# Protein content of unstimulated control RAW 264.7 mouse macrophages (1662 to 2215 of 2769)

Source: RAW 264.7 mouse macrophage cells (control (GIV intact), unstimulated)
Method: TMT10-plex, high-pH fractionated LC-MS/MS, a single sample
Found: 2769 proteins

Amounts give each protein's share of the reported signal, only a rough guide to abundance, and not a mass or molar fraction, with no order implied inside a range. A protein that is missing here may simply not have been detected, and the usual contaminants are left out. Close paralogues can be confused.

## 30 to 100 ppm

Aak1
Aars1
Acaa1a
Acbd5
Add3
Agps
Akt1s1
Aldh6a1
Anp32e
Ap2a1
Apex1
Arap1
Arf6
Armc1
Atp5mf
Atrx
Bicd2
Bin1
Blmh
Bpnt1
Braf
C1qb
C2cd2l
Cad
Camk2d
Carhsp1
Cars1
Cdc73
Cebpb
Cfdp1
Cirbp
Clip2
Clybl
Cryzl1
Csk
Cyb5b
Cyc1
Dapk1
Ddx39a
Dennd10
Dhfr
Dlg3
Dmap1
Dock2
Dok1
Dpy19l3
Dynlrb1
Ecm1
Eif3l
Eif6
Eno3
Fam114a2
Fam20c
Fam98b
Fcgr1
Fcgr2
Fkbp5
Flii
Fuca1
Gcc1
Glmp
Glrx3
Gnb1
Gpd2
Gpld1
Gpx4
Gspt1
Gtf3c3
Hecw2
Hk2
Hk3
Homer1
Hpn
Hsd17b11
Hspa1b
Idua
Igsf3
Igtp
Il16
Isca1
Kpnb1
Kri1
Krt18
Larp7
Lemd3
Lin7c
Lrmda
Map6
Mapk9
Mbd2
Mdm1
Mea1
Mink1
Mnt
Mospd2
Mpp7
Mrpl30
Mrps12
Mrps22
Mtap
Ncbp2
Ndufaf3
Ngdn
Nipsnap1
Nme3
Nop56
Nsun2
Nudt16
Nup214
Nup98
Osbpl11
Pafah1b3
Pcna
Pip5k1a
Pmm2
Pmpca
Polr2h
Ppan
Ppm1g
Prep
Rab3il1
Rab5c
Rbpms
Rfc1
Rhoa
Rnf40
Rpl10
Rpl36
Rpl38
Rpl7a
Rrp15
Scaf1
Scaf11
Selenbp1
Selenof
Serpinb6b
Sf3b3
Sh3bp1
Shc1
Slc25a4
Slc39a6
Smap
Smdt1
Snrpg
Snx4
Sp100
Srek1
Stard5
Stat1
Stk3
Sumo2
Supt16h
Synrg
Taf3
Taok3
Tbc1d23
Tbl1xr1
Tes
Timm17a
Tmem87a
Tomm40
Tor1a
Tprg1l
Trem2
Trim14
Ttc1
Tubb3
Txnrd1
Uba2
Ube2g2
Ubr5
Ufsp2
Usp4
Utrn
Vma22
Washc1
Wdr81
Xrcc1
Ybx3
Ythdf2
Zc3h13
Zc3hav1
Zpr1

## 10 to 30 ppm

Abce1
Abcf3
Abhd11
Abhd14b
Acad9
Acot7
Acox1
Acsl1
Actr1b
Adprs
Ahctf1
Ahcyl2
Ak4
Akap13
Aldh1b1
Alox15
Appl1
Arhgap12
Arhgap17
Arhgap18
Arhgap22
Arhgef2
Arl2
Arl8b
Arpc1a
Arsa
Arsg
Asap1
Atf1
Atg7
Atl3
Atp5me
Atp6v0a1
Atp6v1g1
Atxn2
B3glct
Baz1b
Bckdha
Bcl2l1
Bcl2l13
Bcl7b
Bles03
Bloc1s3
Bola1
Brcc3
Brix1
Bud23
C1qc
C2cd5
Caap1
Calr4
Cbl
Ccdc22
Ccdc59
Cd2bp2
Cd5l
Cdc123
Cdc42bpb
Cdc42ep4
Cdk18
Cdkn2aip
Celf1
Cert1
Chd1
Chd7
Chil3
Cisd1
Clpx
Cmpk2
Cnnm3
Col22a1
Col5a1
Commd4
Commd6
Cops8
Copz1
Coq5
Cpox
Cpt2
Crk
Cryl1
Csnk1a1
Cux1
Cyrib
Dck
Ddt
Ddx18
Ddx3y
Decr2
Dennd4c
Dffa
Dhx16
Dhx8
Dido1
Dnajb1
Dnajb12
Dnmt1
Dnttip2
Dpf2
Dr1
Drg1
Dync1li2
Dynlt1
Ear2
Edc4
Eftud2
Eif2a
Eif2ak2
Eif3m
Eif4a3
Eif4e2
Eif4g3
Eloc
Emd
Emg1
Endog
Enoph1
Enpp1
Ep400
Ergic1
Exoc2
Exoc7
Exosc4
Extl2
F10
Fahd1
Farsb
Fgr
Foxk1
Gale
Galk1
Gbf1
Gbp3
Gcc2
Gga1
Gga3
Glrx
Gm20441
Gm382
Gm3839
Gmppa
Gna13
Gnas
Gnl3
Gopc
Hars1
Hivep1
Hmbs
Hsdl2
Hspa1l
Ifi203
Ifi35
Ift22
Inf2
Inpp1
Inpp4a
Inppl1
Isg15
Itch
Itpa
Junb
Kat7
Kctd10
Kctd12b
Kidins220
Klhl22
Lactb2
Larp4
Las1l
Ldhb
Lhpp
Lilrb4a
Lnpk
Lrrc47
Lsg1
Lsm8
Lta4h
Luzp1
Lyn
Lypla1
Manba
Map2k2
Mapk1
Mark2
Metap2
Mindy1
Mlec
Mrpl11
Mrpl19
Mrpl2
Mrpl28
Mrpl39
Mrpl46
Mrps11
Mrps34
Mrtfa
Mta2
Mthfsl
Nars1
Ndufa2
Ndufa3
Ndufaf1
Ndufv3
Nedd4
Nedd8
Nfkb1
Ngp
Niban1
Nktr
Nnt
Nol8
Nomo1
Nsa2
Ntpcr
Nubp1
Nubpl
Numb
Nup133
Nup155
Nup62
P06344 (H-2 class II histocompatibility antigen, A-U beta chain)
Pafah1b2
Pakap
Pcbp3
Pcm1
Pdcd11
Pds5b
Pdzd8
Pfdn2
Pgrmc2
Phf3
Phgdh
Pin4
Pisd
Pitrm1
Pkd2
Plcg2
Plk1
Pls3
Polr2a
Ppih
Ppil4
Ppp1r21
Ppp4r2
Ppwd1
Pqbp1
Prkaa1
Prkaca
Prkx
Prpf38a
Prpf4
Prrc2a
Ptbp3
Ptges2
Q6PIU9 (Uncharacterized protein FLJ45252 homolog)
Q8R3Y5 (Uncharacterized protein C19orf47 homolog)
Qki
Rab10
Rab11b
Rab35
Rab5a
Rab5b
Rab9a
Rac1
Rars1
Rasal2
Raver1
Rbm26
Rbm34
Rbm47
Rbm5
Rbm6
Rela
Relch
Rftn1
Rhoc
Rigi
Rilpl2
Ripk3
Rnf2
Rnf20
Rps27l
Rps29
Rrp7a
Rsl1d1
Rufy3
Samsn1
Sap30
Sap30bp
Sar1b
Sash1
Sbds
Sbno1
Scly
Sco2
Sec22b
Sec62
Serpina3k
Sfxn1
Sgta
Sh3bp5
Sh3gl1
Sh3glb1
Shtn1
Slc26a8
Slc4a1ap
Snrpa
Snrpf
Snu13
Snx32
Snx6
Snx7
Sorbs3
Sowahc
Spcs2
Spryd4
Srfbp1
Stau1
Stx7
Stxbp3
Supt6h
Surf6
Tacc1
Tbc1d8b
Tbc1d9b
Tcea1
Tcirg1
Tgtp1
Thbs1
Tiprl
Tktl2
Tlr13
Tm9sf3
Tmcc1
Tmem106b
Tmem43
Tmod2
Tnf
Tomm70
Top2a
Tor1b
Tor3a
Trex1
Triobp
Trip12
Trmt112
Uap1l1
Ube2d1
Ube2d2
Ube2j1
Ube2k
Ubfd1
Ublcp1
Ubqln1
Ufm1
Upf1
Urod
Vps35
Vps45
Vps4a
Vrk1
Vti1b
Wdr11
Wdr33
Wdr5
Wdr7
Ythdf3
Zc3h14
Zeb2
Znf207
Znf830